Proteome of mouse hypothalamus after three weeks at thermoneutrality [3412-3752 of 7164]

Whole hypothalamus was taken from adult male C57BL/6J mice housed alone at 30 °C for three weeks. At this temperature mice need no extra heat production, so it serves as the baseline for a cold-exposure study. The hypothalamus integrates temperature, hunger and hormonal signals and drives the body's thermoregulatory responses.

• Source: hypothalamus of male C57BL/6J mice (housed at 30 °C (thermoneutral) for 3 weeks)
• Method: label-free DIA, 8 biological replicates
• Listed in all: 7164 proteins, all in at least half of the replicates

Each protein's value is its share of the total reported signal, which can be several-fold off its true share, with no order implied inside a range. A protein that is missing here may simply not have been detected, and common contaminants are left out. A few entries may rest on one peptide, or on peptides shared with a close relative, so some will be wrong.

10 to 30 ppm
symbol	protein
Abcf3	ATP-binding cassette sub-family F member 3
Ablim1/Dmtn	Actin-binding LIM protein 1
Acad10	Acyl-CoA dehydrogenase family member 10
Acsf3	Malonate--CoA ligase ACSF3, mitochondrial
Actn2	Alpha-actinin-2
Adcy1	Adenylate cyclase type 1
Adcy2	Adenylate cyclase type 2
Adcy8	Adenylate cyclase type 8
Agrn	Agrin
Akap8	A-kinase anchor protein 8
Akt1	RAC-alpha serine/threonine-protein kinase
Amdhd2	N-acetylglucosamine-6-phosphate deacetylase
Ampd3	AMP deaminase 3
Anapc2	Anaphase-promoting complex subunit 2
Angel2	Protein angel homolog 2
Ankrd17	Ankyrin repeat domain-containing protein 17
Ankrd34b	Ankyrin repeat domain-containing protein 34B
Ano10	Anoctamin-10
Ap3m1	AP-3 complex subunit mu-1
Apba1	Amyloid-beta A4 precursor protein-binding family A member 1
Apbb2/Apbb1	Amyloid beta precursor protein binding family B member 2
Apip	Methylthioribulose-1-phosphate dehydratase
Apoc1	Apolipoprotein C-I
Aqp1	Aquaporin-1
Arglu1	Arginine and glutamate-rich protein 1
Arhgap21	Rho GTPase-activating protein 21
Arhgap5	Rho GTPase-activating protein 5
Arl6	ADP-ribosylation factor-like protein 6
Armc8	Armadillo repeat-containing protein 8
Arvcf	Splicing regulator ARVCF
Asph	Aspartyl/asparaginyl beta-hydroxylase
Aspscr1	Tether containing UBX domain for GLUT4
Atg2b	Autophagy-related protein 2 homolog B
Atl3	Atlastin-3
Atp12a	Potassium-transporting ATPase alpha chain 2
Atp2c1	Calcium-transporting ATPase type 2C member 1
B4gat1	Beta-1,4-glucuronyltransferase 1
Bcas3	BCAS3 microtubule associated cell migration factor
Bdnf	Neurotrophic factor BDNF precursor form
Borcs6	BLOC-1-related complex subunit 6
Bub3	Mitotic checkpoint protein BUB3
Bzw1	eIF5-mimic protein 2
C1qc	Complement C1q subcomponent subunit C
C1qtnf4	Complement C1q tumor necrosis factor-related protein 4
C3	Complement C3
C9orf72	Guanine nucleotide exchange factor C9orf72 homolog
Cacna1c	Voltage-dependent L-type calcium channel subunit alpha-1C
Cacng8	Voltage-dependent calcium channel gamma-8 subunit
Camk2n1/Camk2n2	Calcium/calmodulin-dependent protein kinase II inhibitor 1
Camkk2	Calcium/calmodulin-dependent protein kinase kinase 2
Ccar1	Cell division cycle and apoptosis regulator protein 1
Ccdc88a	Girdin
Ccdc92	Coiled-coil domain-containing protein 92
Cdc16	Cell division cycle protein 16 homolog
Cdc42ep1	Cdc42 effector protein 1
Cdc5l	Cell division cycle 5-like protein
Cdh11	Cadherin-11
Cdk16/Cdk18/Cdk17	Cyclin-dependent kinase 16
Cds1/Cds2	Phosphatidate cytidylyltransferase 1
Ces1d	Carboxylesterase 1D
Cfap36	Cilia- and flagella-associated protein 36
Cfd	Complement factor D
Chmp1a	Charged multivesicular body protein 1a
Chn1	N-chimaerin
Chpt1	Cholinephosphotransferase 1
Clcn6	H(+)/Cl(-) exchange transporter 6
Clmn	Calmin
Clns1a	Methylosome subunit pICln
Cnpy3	Protein canopy homolog 3
Cntn4	Contactin-4
Commd4	COMM domain-containing protein 4
Commd7	COMM domain-containing protein 7
Commd8	COMM domain-containing protein 8
Commd9	COMM domain-containing protein 9
Cpeb4/Cpeb3/Cpeb2	Cytoplasmic polyadenylation element-binding protein 4
Cpne7	Copine-7
Cpt1a	Carnitine O-palmitoyltransferase 1, liver isoform
Crabp1	Cellular retinoic acid-binding protein 1
Crh	Corticoliberin
Crtac1	Cartilage acidic protein 1
Csad	Cysteine sulfinic acid decarboxylase
Ctnnbl1	Beta-catenin-like protein 1
Ctps1	CTP synthase 1
Ctss	Cathepsin S
Cttnbp2	Cortactin-binding protein 2
D17h6s53e	Uncharacterized protein C6orf47 homolog
D3Ertd751e	UPF0462 protein C4orf33 homolog
Dcc	Netrin receptor DCC
Ddi2	Protein DDI1 homolog 2
Ddrgk1	DDRGK domain-containing protein 1
Dgkg	Diacylglycerol kinase gamma
Dgki/Dgkz	Diacylglycerol kinase iota
Dgkz	Diacylglycerol kinase zeta
Dhcr7	7-dehydrocholesterol reductase
Diaph2	Protein diaphanous homolog 2
Dlgap2	Disks large-associated protein 2
Dnajc16	DnaJ homolog subfamily C member 16
Dnal1	Dynein axonemal light chain 1
Dock1	Dedicator of cytokinesis protein 1
Dock11/Dock9	Dedicator of cytokinesis protein 11
Dock3	Dedicator of cytokinesis protein 3
Dock7	Dedicator of cytokinesis protein 7
Dpp9	Dipeptidyl peptidase 9
Dtd2	D-aminoacyl-tRNA deacylase 2
Dus3l	tRNA-dihydrouridine(47) synthase [NAD(P)(+)]-like
Edc4	Enhancer of mRNA-decapping protein 4
Edf1	Endothelial differentiation-related factor 1
Efnb1	Ephrin-B1
Ei24	Etoposide-induced protein 2.4
Eif1ax	Eukaryotic translation initiation factor 1A, X-chromosomal
Eif2b2	Translation initiation factor eIF2B subunit beta
Eif5b	Eukaryotic translation initiation factor 5B
Elp2	Elongator complex protein 2
Elp5	Elongator complex protein 5
Emc2	ER membrane protein complex subunit 2
Etnk1	Ethanolamine kinase 1
Ewsr1	RNA-binding protein EWS
Exoc1	Exocyst complex component 1
F8a1	40-kDa huntingtin-associated protein
Fads1	Acyl-CoA (8-3)-desaturase
Fads2	Acyl-CoA 6-desaturase
FAM120A	Constitutive coactivator of PPAR-gamma-like protein 1
Fbxo22	F-box only protein 22
Fbxo3	F-box only protein 3
Fermt2	Fermitin family homolog 2
Fibp	Acidic fibroblast growth factor intracellular-binding protein
Fkbp1b	Peptidyl-prolyl cis-trans isomerase FKBP1B
Fry	Protein furry homolog
Galk2	N-acetylgalactosamine kinase
Galnt16	Polypeptide N-acetylgalactosaminyltransferase 16
Gamt	Guanidinoacetate N-methyltransferase
Gar1	H/ACA ribonucleoprotein complex subunit 1
Gatb	Glutamyl-tRNA(Gln) amidotransferase subunit B, mitochondrial
Gc	Vitamin D-binding protein
Gca	Grancalcin
Get1	Guided entry of tail-anchored proteins factor 1
Gfpt1	Glutamine--fructose-6-phosphate aminotransferase [isomerizing] 1
Gga3	ADP-ribosylation factor-binding protein GGA3
Gns	N-acetylglucosamine-6-sulfatase
Gpc5	Glypican-5
Grm7	Metabotropic glutamate receptor 7
Grm8/Grm7/Grm4	Metabotropic glutamate receptor 8
Gtpbp1	GTP-binding protein 1
Gucy1a1	Guanylate cyclase soluble subunit alpha-1
Hace1	E3 ubiquitin-protein ligase HACE1
Hcn3	Potassium/sodium hyperpolarization-activated cyclic nucleotide-gated channel 3
Hcrt	Hypocretin neuropeptide precursor
Hscb	Iron-sulfur cluster co-chaperone protein HscB
Hspbp1	Hsp70-binding protein 1
Hypk	Huntingtin-interacting protein K
Ica1	Islet cell autoantigen 1
Igfbp5	Insulin-like growth factor-binding protein 5
Inpp5j	Phosphatidylinositol 4,5-bisphosphate 5-phosphatase A
Ipcef1	Interactor protein for cytohesin exchange factors 1
Ipo9	Importin-9
Kalrn/Trio	Kalirin
Kcnd3	A-type voltage-gated potassium channel KCND3
Klhl22	Kelch-like protein 22
Kyat1	Kynurenine--oxoglutarate transaminase 1
Lamp1	Lysosome-associated membrane glycoprotein 1
Lancl3	LanC-like protein 3
Lipe	Hormone-sensitive lipase
Lpp	Lipoma-preferred partner homolog
Lsm12	Protein LSM12
Lsm2	U6 snRNA-associated Sm-like protein LSm2
Lurap1	Leucine rich adaptor protein 1
Luzp1	Leucine zipper protein 1
Lyplal1	Lysophospholipase-like protein 1
Lzic	Protein LZIC
Macrod2	ADP-ribose glycohydrolase MACROD2
Man2c1	Alpha-mannosidase 2C1
Map3k5	Mitogen-activated protein kinase kinase kinase 5
Map7	Ensconsin
Mast1	Microtubule-associated serine/threonine-protein kinase 1
Mcf2l	Guanine nucleotide exchange factor DBS
Megf9	Multiple epidermal growth factor-like domains protein 9
Mgst1	Microsomal glutathione S-transferase 1
Minar2	Major intrinsically disordered NOTCH2-binding receptor 1-like homolog
Mix23	Protein MIX23
Mms19	MMS19 nucleotide excision repair protein homolog
Mob1b/Mob1a	MOB kinase activator 1B
Mrpl17	Large ribosomal subunit protein bL17m
Mrpl22	Large ribosomal subunit protein uL22m
Mrpl24	Large ribosomal subunit protein uL24m
Mrpl28	Large ribosomal subunit protein bL28m
Mrpl37	Large ribosomal subunit protein mL37
Mrpl4	Large ribosomal subunit protein uL4m
Mrpl40	Large ribosomal subunit protein mL40
Mrpl45	Large ribosomal subunit protein mL45
Mrpl46	Large ribosomal subunit protein mL46
Mrpl53	Large ribosomal subunit protein mL53
Mrps16	Small ribosomal subunit protein bS16m
Mrps22	Small ribosomal subunit protein mS22
Mrps27	Small ribosomal subunit protein mS27
Mrps31	Small ribosomal subunit protein mS31
Mrtfb	Myocardin-related transcription factor B
Msto1	Protein misato homolog 1
mt-Nd2	NADH-ubiquinone oxidoreductase chain 2
Mtres1	Mitochondrial transcription rescue factor 1
Mvk	Mevalonate kinase
Myl6b	Myosin light chain 6B
Myl9	Myosin regulatory light polypeptide 9
Myo1c	Unconventional myosin-Ic
Naa10	N-alpha-acetyltransferase 10
Naa50	N-alpha-acetyltransferase 50
Naprt	Nicotinate phosphoribosyltransferase
Ncbp1	Nuclear cap-binding protein subunit 1
Ncoa5	Nuclear receptor coactivator 5
Ndufaf1	Complex I intermediate-associated protein 30, mitochondrial
Nherf2	Na(+)/H(+) exchange regulatory cofactor NHE-RF2
Nhp2	H/ACA ribonucleoprotein complex subunit 2
Nid2	Nidogen-2
Nqo1	NAD(P)H dehydrogenase [quinone] 1
Nrp2	Neuropilin-2
Nt5c3a	Cytosolic 5'-nucleotidase 3A
Nt5m	5'(3')-deoxyribonucleotidase, mitochondrial
Nucb2	Nucleobindin-2
Ociad2	OCIA domain-containing protein 2
Orai1	Calcium release-activated calcium channel protein 1
Pam16	Mitochondrial import inner membrane translocase subunit TIM16
Papss1	Bifunctional 3'-phosphoadenosine 5'-phosphosulfate synthase 1
Parp14	Protein mono-ADP-ribosyltransferase PARP14
Pcnp	PEST proteolytic signal-containing nuclear protein
Pcsk1	Neuroendocrine convertase 1
Pdcd4	Programmed cell death protein 4
Pgbd5	PiggyBac transposable element-derived protein 5
Pi4k2a	Phosphatidylinositol 4-kinase type 2-alpha
Pin4	Peptidyl-prolyl cis-trans isomerase NIMA-interacting 4
Plch2	1-phosphatidylinositol 4,5-bisphosphate phosphodiesterase eta-2
Plin3	Perilipin-3
Plppr4	Phospholipid phosphatase-related protein type 4
Pnpt1	Polyribonucleotide nucleotidyltransferase 1, mitochondrial
Polr2a	DNA-directed RNA polymerase II subunit RPB1
Polr2c	DNA-directed RNA polymerase II subunit RPB3
Polr2h	DNA-directed RNA polymerases I, II, and III subunit RPABC3
Ppcs	Phosphopantothenate--cysteine ligase
Ppp1r11	E3 ubiquitin-protein ligase PPP1R11
Ppp1r14a	Protein phosphatase 1 regulatory subunit 14A
Ppp4c	Serine/threonine-protein phosphatase 4 catalytic subunit
Prkab2	5'-AMP-activated protein kinase subunit beta-2
Prkcd	Protein kinase C delta type
Prpf31	U4/U6 small nuclear ribonucleoprotein Prp31
Ptbp1	Polypyrimidine tract-binding protein 1
Ptdss1	Phosphatidylserine synthase 1
Ptrhd1	Putative peptidyl-tRNA hydrolase PTRHD1
Q3UE31	Uncharacterized protein KIAA0930 homolog
Q8WUR0	Protein C19orf12 homolog
Q9CYI0	Protein Njmu-R1
Rab30	Ras-related protein Rab-30
Rab31	Ras-related protein Rab-31
Rae1	mRNA export factor
Ralgapa1	Ral GTPase-activating protein subunit alpha-1
Rasa3	Ras GTPase-activating protein 3
Rcan1	Calcipressin-1
Reep1	Receptor expression-enhancing protein 1
Rhof	Rho-related GTP-binding protein RhoF
Rin1	Ras and Rab interactor 1
Rit2	GTP-binding protein Rit2
Rnf25	E3 ubiquitin-protein ligase RNF25
RO60	RNA-binding protein Ro60
Rprd1a	Regulation of nuclear pre-mRNA domain-containing protein 1A
Sash1	SAM and SH3 domain-containing protein 1
Scfd2	Sec1 family domain-containing protein 2
Sco1	Protein SCO1 homolog, mitochondrial
Sco2	Protein SCO2 homolog, mitochondrial
Scyl1	N-terminal kinase-like protein
Sephs2	Selenide, water dikinase 2
Serpine2	Glia-derived nexin
Sfswap	Splicing factor, suppressor of white-apricot homolog
Sgpp1	Sphingosine-1-phosphate phosphatase 1
Shisa9	Protein shisa-9
Six4	Homeobox protein SIX4
Skic8	Superkiller complex protein 8
Slc30a3	Probable proton-coupled zinc antiporter SLC30A3
Slc5a3	Sodium/myo-inositol cotransporter
Slc8a3	Sodium/calcium exchanger 3
Smad2	Mothers against decapentaplegic homolog 2
Smc3	Structural maintenance of chromosomes protein 3
Smim20	Small integral membrane protein 20
Smu1	WD40 repeat-containing protein SMU1
Snrpc	U1 small nuclear ribonucleoprotein C
Snw1	SNW domain-containing protein 1
Snx15	Sorting nexin-15
Snx32	Sorting nexin-32
Sos2/Sos1	Son of sevenless homolog 2
Spast	Spastin
Srsf4	Serine/arginine-rich splicing factor 4
Ssrp1	FACT complex subunit SSRP1
Stambp	STAM-binding protein
Stat1	Signal transducer and activator of transcription 1
Stat5b	Signal transducer and activator of transcription 5B
Steap3	Metalloreductase STEAP3
Stk25	Serine/threonine-protein kinase 25
Stmn3	Stathmin-3
Stx8	Syntaxin-8
Sugp2	SURP and G-patch domain-containing protein 2
Surf4	Surfeit locus protein 4
Synpo	Synaptopodin
Syt11	Synaptotagmin-11
Taok1/Taok2/Taok3	Serine/threonine-protein kinase TAO1
Taok2	Serine/threonine-protein kinase TAO2
Tapt1	Transmembrane anterior posterior transformation protein 1
Tbc1d13	TBC1 domain family member 13
Tbc1d17	TBC1 domain family member 17
Tcerg1	Transcription elongation regulator 1
Tenm4	Teneurin-4
Th	Tyrosine 3-monooxygenase
Thoc6	THO complex subunit 6 homolog
Thrap3	Thyroid hormone receptor-associated protein 3
Tlcd1	TLC domain-containing protein 1
Tmed2	Transmembrane emp24 domain-containing protein 2
Tmem150c	Transmembrane protein 150C
Tor1aip1	Torsin-1A-interacting protein 1
Tpmt	Thiopurine S-methyltransferase
Trappc2	Trafficking protein particle complex subunit 2
Trappc9	Trafficking protein particle complex subunit 9
Trim32	E3 ubiquitin-protein ligase TRIM32
Trio	Triple functional domain protein
Tspan6	Tetraspanin-6
Tubgcp4	Gamma-tubulin complex component 4
Ube2b	Ubiquitin-conjugating enzyme E2 B
Ube2j1	Ubiquitin-conjugating enzyme E2 J1
Ubl3	Ubiquitin-like protein 3
Ubqln4	Ubiquilin-4
Urm1	Ubiquitin-related modifier 1
Usp47	Ubiquitin carboxyl-terminal hydrolase 47
Vamp4	Vesicle-associated membrane protein 4
Vti1a	Vesicle transport through interaction with t-SNAREs homolog 1A
Vwa1	von Willebrand factor A domain-containing protein 1
Wars2	Tryptophan--tRNA ligase, mitochondrial
Washc2	WASH complex subunit 2
Washc5	WASH complex subunit 5
Wdr41	WD repeat-containing protein 41
Wdr45	WD repeat domain phosphoinositide-interacting protein 4
Wdr6	tRNA (34-2'-O)-methyltransferase regulator WDR6
Wrnip1	ATPase WRNIP1
Wwc1	Protein KIBRA
Wwox	WW domain-containing oxidoreductase
Yars2	Tyrosine--tRNA ligase, mitochondrial
Zer1	Protein zer-1 homolog
Znf512	Zinc finger protein 512